== PLEC Uncharacterized protein, Cavia porcellus ==

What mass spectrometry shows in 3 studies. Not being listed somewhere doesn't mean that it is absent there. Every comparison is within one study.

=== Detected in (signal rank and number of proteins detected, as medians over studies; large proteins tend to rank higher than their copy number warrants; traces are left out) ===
- sclera: #3 of 6100 (1 study)
- choroid: #4 of 6700 (1 study)
- retina: #31 of 6600 (1 study)
- cochlea: #210 of 1300 (1 study)

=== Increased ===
- left ventricle free wall of guinea pig hearts; aortic constriction plus isoproterenol heart failure vs sham control: 1.4-fold (n=4)

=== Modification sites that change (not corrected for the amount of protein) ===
- S4408 phosphorylation (XP_013001192.1): left ventricle free wall of guinea pig hearts; aortic constriction plus isoproterenol heart failure vs sham control: 1.5-fold lower (n=4)
- S4424 phosphorylation (XP_013001192.1): left ventricle free wall of guinea pig hearts; aortic constriction plus isoproterenol heart failure vs sham control: 1.7-fold higher (n=4)